== 3-hydroxyisobutyryl-CoA hydrolase (Tc00.1047053511529.160), Trypanosoma cruzi ==

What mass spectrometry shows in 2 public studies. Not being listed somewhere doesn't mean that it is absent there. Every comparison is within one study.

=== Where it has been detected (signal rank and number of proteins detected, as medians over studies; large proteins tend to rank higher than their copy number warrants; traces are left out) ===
  epimastigotes  rank 500 of 7500 (1 study)
  amastigotes  rank 530 of 4700 (1 study)
  cultured cells  rank 490 of 1900 (1 study)
  trypomastigotes  rank 670 of 3400 (1 study)
  cultured cells  rank 990 of 1900 (1 study)